== Presequence protease, mitochondrial (PITRM1), Homo sapiens [Q5JRX3] (entries 1 to 250 of 1000) ==

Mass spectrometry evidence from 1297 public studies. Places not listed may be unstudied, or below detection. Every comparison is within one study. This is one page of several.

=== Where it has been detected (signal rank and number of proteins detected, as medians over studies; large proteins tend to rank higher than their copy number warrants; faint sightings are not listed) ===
• oocytes  no. 26 of 1900 (1 study)
• K029A cells  no. 70 of 6600 (1 study)
• proximal tubular epithelial cells  no. 180 of 6400 (1 study)
• MCF7 and T47D cells  no. 200 of 7400 (1 study)
• urothelial tumoroids  no. 150 of 3800 (1 study)
• fibroblasts (Homo sapiens with Human betaherpesvirus 5)  no. 210 of 6900 (1 study)
• germinal vesicle oocytes  no. 190 of 6000 (1 study)
• 2-cell embryo  no. 200 of 6100 (1 study)
• osteoblasts  no. 240 of 7100 (1 study)
• urothelial tumor cells  no. 180 of 3700 (1 study)
• SF188 cells  no. 160 of 2800 (1 study)
• HCCLM3 cells  no. 240 of 5800 (1 study)
• pericytes  no. 250 of 6500 (1 study)
• mammary epithelial and breast cancer cell lines  no. 200 of 4300 (1 study)
• cervical squamous cell carcinoma cells  no. 260 of 6300 (1 study)
• valve interstitial cells  no. 290 of 7600 (1 study)
• mammary xenograft tumor (Homo sapiens with Mus musculus)  no. 310 of 8100 (1 study)
• HFFF2 cells  no. 290 of 6700 (1 study)
• HFFF2 cells (Homo sapiens with Human betaherpesvirus 5)  no. 300 of 6800 (1 study)
• internal thoracic artery endothelial cells  no. 200 of 3000 (1 study)
• NCI-H929 cells  no. 340 of 8500 (1 study)
• giant cell tumor of bone cells  no. 330 of 7000 (1 study)
• TEX cells  no. 320 of 6800 (1 study)
• osteosarcoma cells  no. 340 of 7100 (1 study)
• N/TERT-1 keratinocytes  no. 330 of 6900 (1 study)
• MRC-5 cells (Homo sapiens with Simian adenovirus Y25 with Severe acute respiratory syndrome coronavirus 2)  no. 310 of 5900 (1 study)
• PEO1 cells  no. 320 of 6300 (1 study)
• iPSC-derived midbrain progenitor cells  no. 330 of 6700 (1 study)
• astrocytes (Homo sapiens with Human immunodeficiency virus 1 with Severe acute respiratory syndrome coronavirus 2)  no. 310 of 5600 (1 study)
• bone marrow mesenchymal stem cells  no. 310 of 5500 (2 studies, 170 to 450)
• organotypic epidermis  no. 340 of 6700 (1 study)
• astrocytes (Homo sapiens with Severe acute respiratory syndrome coronavirus 2)  no. 320 of 5600 (1 study)
• ovarian clear cell carcinoma cells  no. 330 of 6100 (1 study)
• pericytes (Homo sapiens with Severe acute respiratory syndrome coronavirus 2)  no. 350 of 6500 (1 study)
• fibroblasts (Homo sapiens with Murine respirovirus)  no. 370 of 7300 (1 study)
• KYSE-270 cells  no. 400 of 8300 (1 study)
• HFFF-TERT fibroblasts (Homo sapiens with Human betaherpesvirus 5)  no. 380 of 7000 (2 studies, 280 to 470)
• placenta barrier model  no. 390 of 7000 (1 study)
• A549 cells (Homo sapiens with Simian adenovirus Y25 with Severe acute respiratory syndrome coronavirus 2)  no. 380 of 6400 (1 study)
• HLE-B3 cells  no. 320 of 4600 (1 study)
• pericytes (Homo sapiens with Human immunodeficiency virus 1 with Severe acute respiratory syndrome coronavirus 2)  no. 380 of 6500 (1 study)
• HSMM-C3 cells  no. 310 of 4100 (1 study)
• kidney tubular epithelial cells  no. 470 of 9200 (1 study)
• A549-hACE2 cells  no. 410 of 6700 (1 study)
• blastocyst  no. 380 of 5800 (1 study)
• myospheres  no. 250 of 2500 (1 study)
• 293T cells (Homo sapiens with Severe acute respiratory syndrome coronavirus 2)  no. 450 of 7600 (1 study)
• acute myeloid leukemia cells  no. 340 of 4300 (1 study)
• D283 Med cells  no. 510 of 9600 (1 study)
• A549-hACE2 cells (Homo sapiens with Severe acute respiratory syndrome coronavirus 2)  no. 430 of 6700 (1 study)
• A549 cells (Homo sapiens with Human adenovirus C serotype 5)  no. 390 of 5600 (1 study)
• hTERT RPE-1 cells  no. 450 of 7100 (3 studies, 350 to 1900)
• bladder cancer cell lines  no. 380 of 4900 (1 study)
• dermal lymphatic endothelial cells  no. 370 of 4600 (1 study)
• SK-MEL-239 cells  no. 380 of 4700 (1 study)
• testis  no. 350 of 3900 (2 studies, 190 to 510)
• renal proximal tubular epithelial cells  no. 490 of 7500 (1 study)
• pancreatic neuroendocrine neoplasm  no. 480 of 7000 (1 study)
• Huh7 cells (Homo sapiens with MERS coronavirus)  no. 470 of 6900 (1 study)
• SW1990 cells  no. 480 of 7000 (1 study)
• C-28/I2 cells  no. 350 of 3800 (1 study)
• renal proximal tubular epithelial cells (Homo sapiens with BK polyomavirus)  no. 520 of 7500 (1 study)
• OCI-Ly1 cells  no. 530 of 7900 (1 study)
• 1321N1 cells  no. 630 of 11000 (1 study)
• 1BR3-hTERT cells  no. 520 of 7400 (1 study)
• right atrium  no. 440 of 5200 (2 studies, 370 to 510)
• Hs 578T cells  no. 460 of 5600 (2 studies, 330 to 590)
• LS180 cells  no. 640 of 11000 (1 study)
• OV231 cells  no. 530 of 7200 (1 study)
• colorectal cancer organoids  no. 510 of 6200 (3 studies, 300 to 1100)
• tumor  no. 520 of 6200 (1 study)
• retinal pigment epithelium  no. 550 of 7100 (1 study)
• luminal progenitor cells  no. 500 of 5800 (1 study)
• occipital artery  no. 430 of 4200 (1 study)
• KM12L4a cells  no. 500 of 5600 (1 study)
• urothelial cells  no. 580 of 7500 (1 study)
• urothelial cells (Homo sapiens with BK polyomavirus)  no. 580 of 7500 (1 study)
• cultured breast cell line  no. 560 of 6900 (1 study)
• 451Lu cells  no. 430 of 4000 (1 study)
• UPMM2 cells  no. 380 of 3000 (1 study)
• metastatic pancreatic ductal adenocarcinoma tumor  no. 580 of 7000 (1 study)
• Kasumi-1 cells  no. 470 of 4500 (3 studies, 430 to 930)
• Caki-2 cells  no. 400 of 3300 (1 study)
• RC-K8 cells  no. 620 of 7800 (1 study)
• T-ALL cells  no. 620 of 7500 (1 study)
• RMG-1 cells  no. 360 of 2500 (1 study)
• HFF-1 cells (Homo sapiens with Human betaherpesvirus 5)  no. 510 of 5100 (1 study)
• nasal mucosa  no. 460 of 4000 (1 study)
• hepatic stellate cells  no. 590 of 6400 (1 study)
• GP2d cells  no. 580 of 6200 (1 study)
• mesangial cells  no. 620 of 6800 (1 study)
• KM12C cells  no. 620 of 6800 (1 study)
• Hep3B2.1-7 cells  no. 610 of 6600 (1 study)
• low-grade serous ovarian carcinoma cell lines  no. 560 of 5500 (1 study)
• SNU-423 cells  no. 620 of 6600 (1 study)
• fibroblasts (Homo sapiens with human cytomegalovirus)  no. 630 of 6600 (1 study)
• 293T cells  no. 570 of 5400 (2 studies, 430 to 700)
• prefrontal cortex  no. 720 of 8500 (1 study)
• kidney tubulointerstitium  no. 640 of 6800 (1 study)
• foreskin fibroblasts  no. 430 of 3000 (3 studies, 420 to 970)
• NALM-6 cells  no. 710 of 8100 (1 study)
• cancer cell lines  no. 660 of 6900 (2 studies, 450 to 870)
• SNU-C5 cells (Homo sapiens with Escherichia coli)  no. 760 of 9100 (1 study)
• JJN-3 cells  no. 730 of 8400 (1 study)
• endometrium  no. 500 of 4000 (1 study)
• left atrium  no. 580 of 5300 (1 study)
• synovial fibroblasts  no. 620 of 6000 (1 study)
• liver sinusoidal endothelial cells  no. 670 of 6800 (1 study)
• gastric cancer cell lines  no. 700 of 7500 (1 study)
• HUVEC  no. 640 of 6000 (7 studies, 280 to 1700)
• GSC456 glioblastoma stem cells  no. 690 of 7000 (1 study)
• Tig120 fibroblasts  no. 490 of 3500 (1 study)
• SCaBER cells  no. 610 of 5400 (1 study)
• HFFF-TERT fibroblasts  no. 700 of 6900 (2 studies, 540 to 860)
• UPMD2 cells  no. 470 of 3200 (1 study)
• HFFF-TERT fibroblasts (Homo sapiens with Vaccinia virus)  no. 700 of 6900 (2 studies, 520 to 880)
• peripheral blood leukocytes  no. 540 of 4100 (1 study)
• endothelial cells  no. 440 of 2700 (2 studies, 230 to 650)
• SNU-C5 cells  no. 760 of 8000 (1 study)
• SCC13 cells  no. 570 of 4400 (1 study)
• bronchial epithelial cells (Homo sapiens with Severe acute respiratory syndrome coronavirus 2)  no. 640 of 5400 (1 study)
• VM-Cub-1 cells  no. 430 of 2400 (1 study)
• air-liquid interface bronchial epithelial cultures (Homo sapiens with Rhinovirus C)  no. 390 of 1900 (1 study)
• epithelial cells  no. 480 of 2900 (1 study)
• bronchial epithelial cells (Homo sapiens with Severe acute respiratory syndrome-related coronavirus)  no. 660 of 5400 (1 study)
• granulosa cells  no. 580 of 4000 (4 studies, 300 to 1900)
• synovial membrane  no. 760 of 7000 (1 study)
• KMS-34 cells  no. 620 of 4700 (1 study)
• Huh7 cells (Homo sapiens with SARS coronavirus)  no. 740 of 6500 (1 study)
• UPMM3 cells  no. 530 of 3200 (1 study)
• tumor pericytes  no. 700 of 5600 (1 study)
• heart left ventricle  no. 610 of 4300 (4 studies, 370 to 1200)
• Flp-In T-REx 293 cells  no. 860 of 8300 (1 study)
• NUGC-4 cells  no. 460 of 2300 (1 study)
• A549 cells (Homo sapiens with Influenza A virus)  no. 800 of 7100 (4 studies, 390 to 1400)
• Huh7 cells (Homo sapiens with Severe acute respiratory syndrome coronavirus 2)  no. 730 of 5900 (2 studies, 540 to 920)
• coronary artery endothelial cells  no. 600 of 3900 (4 studies, 150 to 1300)
• TT cells  no. 860 of 8100 (1 study)
• SaOS-2 cells  no. 810 of 7000 (1 study)
• KM12SM cells  no. 790 of 6700 (1 study)
• SU.86.86 cells  no. 870 of 7900 (1 study)
• DKFZ-BT40 cells  no. 740 of 5600 (1 study)
• EOL-1 cells  no. 760 of 5900 (1 study)
• SKOV3-IP1 cells  no. 800 of 6300 (1 study)
• bone marrow leukemic blasts  no. 470 of 2200 (1 study)
• A549 cells (Homo sapiens with Influenza B virus)  no. 730 of 5300 (1 study)
• prostate cancer organoids  no. 850 of 7100 (1 study)
• HaCaT cells (Homo sapiens with Human alphaherpesvirus 1)  no. 770 of 5800 (1 study)
• pancreatic cancer cell lines  no. 600 of 3500 (1 study)
• 92-1 cells  no. 560 of 2900 (1 study)
• iPSC-derived astrocytes (Homo sapiens with JC polyomavirus)  no. 890 of 7600 (1 study)
• Calu-3 cells  no. 890 of 7400 (2 studies, 210 to 1600)
• temporal artery  no. 660 of 4200 (1 study)
• VL-17A cells  no. 800 of 6100 (1 study)
• U1 cells (Homo sapiens with Human immunodeficiency virus 1)  no. 830 of 6400 (1 study)
• BJ-5ta cells  no. 830 of 6400 (1 study)
• MCF10A cells  no. 780 of 5600 (9 studies, middle half 700 to 1100)
• OKF6/TERT1 cells  no. 670 of 4100 (1 study)
• A-498 cells  no. 770 of 5300 (2 studies, 650 to 890)
• adrenal medulla  no. 520 of 2400 (1 study)
• NUGC cells  no. 500 of 2200 (1 study)
• ME-1 cells  no. 810 of 5800 (1 study)
• U937 cells  no. 780 of 5400 (6 studies, 440 to 940)
• A549 cells  no. 840 of 6200 (30 studies, middle half 690 to 1200)
• meibomian gland carcinoma cells  no. 660 of 3800 (1 study)
• fibroblasts  no. 820 of 5700 (6 studies, 310 to 2000)
• craniopharyngioma  no. 650 of 3600 (1 study)
• cultured cancer cells  no. 990 of 8300 (1 study)
• CHLA-266 cells  no. 570 of 2700 (1 study)
• LNCaP AI cells  no. 890 of 6700 (1 study)
• MCF7 cells  no. 720 of 4400 (34 studies, middle half 510 to 1300)
• aortic endothelial cells  no. 850 of 6100 (2 studies, 420 to 1300)
• SK-MEL-28 cells  no. 920 of 7000 (2 studies, 650 to 1200)
• MDA-MB-468 cells  no. 820 of 5600 (5 studies, 750 to 1100)
• IMR-90 cells  no. 950 of 7500 (1 study)
• iPSC-derived neural cells  no. 1000 of 8300 (1 study)
• CD34+ hematopoietic stem/progenitor cells  no. 930 of 7000 (1 study)
• MDA-MB-231-LM2 cells  no. 830 of 5600 (1 study)
• HaCaT cells  no. 950 of 7100 (4 studies, 740 to 2400)
• VCaP cells  no. 900 of 6300 (2 studies, 600 to 1200)
• sperm  no. 650 of 3300 (8 studies, middle half 500 to 770)
• A549-ACE2 cells (Homo sapiens with Severe acute respiratory syndrome-related coronavirus)  no. 860 of 5700 (1 study)
• LNCaP cells  no. 800 of 5000 (8 studies, middle half 380 to 1100)
• SK-N-SH cells (Homo sapiens with Severe acute respiratory syndrome coronavirus 2)  no. 780 of 4600 (1 study)
• ovarian tumor  no. 980 of 7300 (3 studies, 680 to 1900)
• iPSC-derived cortical neurons  no. 780 of 4600 (1 study)
• A549-ACE2 cells (Homo sapiens with Severe acute respiratory syndrome coronavirus 2)  no. 870 of 5700 (3 studies, 390 to 910)
• prostate cancer cells  no. 970 of 7100 (3 studies, 460 to 2600)
• left ventricle  no. 820 of 5000 (5 studies, 430 to 1400)
• MEL202 R625G-DEG cells  no. 1000 of 7900 (1 study)
• SUM159PT cells  no. 870 of 5600 (6 studies, 480 to 2600)
• NCI-H838 cells  no. 650 of 3100 (1 study)
• Expi293F cells  no. 680 of 3400 (1 study)
• THP-1 macrophages (Homo sapiens with Vaccinia virus)  no. 990 of 7200 (1 study)
• SiHa cells (Homo sapiens with Human papillomavirus type 16)  no. 730 of 3900 (1 study)
• naive pluripotent stem cells  no. 770 of 4300 (1 study)
• brain microvascular endothelial cells  no. 820 of 4900 (5 studies, 530 to 1200)
• cultured adipocytes  no. 920 of 6000 (1 study)
• iPSC-derived endothelial cells  no. 980 of 6700 (1 study)
• bone marrow plasma cells  no. 840 of 4900 (2 studies, 500 to 1200)
• A549-ACE2 cells  no. 910 of 5700 (3 studies, 310 to 920)
• HBEC3-KT cells  no. 820 of 4600 (1 study)
• DKFZ-BT66 cells  no. 910 of 5700 (1 study)
• U-87 MG cells  no. 870 of 5200 (4 studies, 510 to 1500)
• glioblastoma stem cells  no. 650 of 2900 (2 studies, 330 to 980)
• EBC-1 cells  no. 850 of 5000 (2 studies, 570 to 1100)
• T-REx-293 cells  no. 1000 of 7100 (2 studies, 750 to 1300)
• PC-3 cells  no. 920 of 5800 (10 studies, middle half 680 to 1300)
• MCF7-TR cells  no. 430 of 1300 (1 study)
• A549 cells (Homo sapiens with Severe acute respiratory syndrome coronavirus 2)  no. 780 of 4100 (4 studies, 650 to 1100)
• Calu-3 cells (Homo sapiens with Severe acute respiratory syndrome coronavirus 2)  no. 1100 of 7400 (4 studies, 320 to 1700)
• white matter  no. 1000 of 6900 (1 study)
• KG-1a cells  no. 950 of 6000 (1 study)
• iPSC-derived retinal pigment epithelium  no. 1100 of 7600 (1 study)
• brown adipocytes  no. 690 of 3100 (1 study)
• Caco-2 cells (Homo sapiens with Severe acute respiratory syndrome coronavirus 2)  no. 890 of 5100 (4 studies, 620 to 1400)
• liver spheroids  no. 760 of 3700 (2 studies, 620 to 900)
• cancer-associated fibroblasts  no. 1000 of 6700 (2 studies, 600 to 1500)
• HEL92.1.7 cells  no. 960 of 5800 (1 study)
• choroid plexus organoids  no. 1000 of 6300 (1 study)
• adipocytes  no. 770 of 3700 (2 studies, 340 to 1200)
• bronchial epithelial cells  no. 860 of 4600 (2 studies, 640 to 1100)
• RPE1 cells  no. 780 of 3800 (4 studies, 440 to 840)
• T2 cells  no. 870 of 4700 (1 study)
• OVCAR-8 cells  no. 1000 of 6300 (2 studies, 870 to 1200)
• HEK293A cells  no. 840 of 4400 (1 study)
• Merkel cell carcinoma xenograft tumor (Homo sapiens with Mus musculus)  no. 1300 of 11000 (1 study)
• right ventricle myocardium  no. 660 of 2600 (1 study)
• H4 cells  no. 920 of 5100 (1 study)
• midbrain organoids  no. 1000 of 6300 (1 study)
• AML blasts  no. 980 of 5800 (2 studies, 900 to 1100)
• ECRF24 cells  no. 740 of 3300 (1 study)
• BT-549 cells  no. 990 of 5900 (4 studies, 470 to 1400)
• AC16 cells (Homo sapiens with Severe acute respiratory syndrome coronavirus 2)  no. 850 of 4400 (1 study)
• KG-1 cells  no. 1000 of 6000 (1 study)
• peripheral blood leukemia cells  no. 980 of 5600 (3 studies, 780 to 1100)
• SD-1 cells  no. 990 of 5700 (1 study)
• iris  no. 690 of 2800 (1 study)
• amniotic fluid cells  no. 690 of 2700 (1 study)
• dental pulp stem cells  no. 880 of 4400 (1 study)
• iPSC-derived myoblasts  no. 1000 of 5700 (1 study)
• WI-38 cells  no. 670 of 2500 (1 study)
• BT40 cells  no. 910 of 4600 (1 study)
• trophectoderm stem cells  no. 730 of 3000 (1 study)
• BT-20 cells  no. 1000 of 6000 (2 studies, 460 to 1600)
• SK-N-SH cells  no. 770 of 3300 (1 study)
• RKO cells  no. 1000 of 5600 (8 studies, middle half 950 to 1100)
• bone marrow mesenchymal stromal cells  no. 940 of 4800 (2 studies, 640 to 1200)
• dermal fibroblasts  no. 990 of 5300 (10 studies, middle half 780 to 1300)
• HFF-1 cells  no. 920 of 4700 (4 studies, 600 to 1900)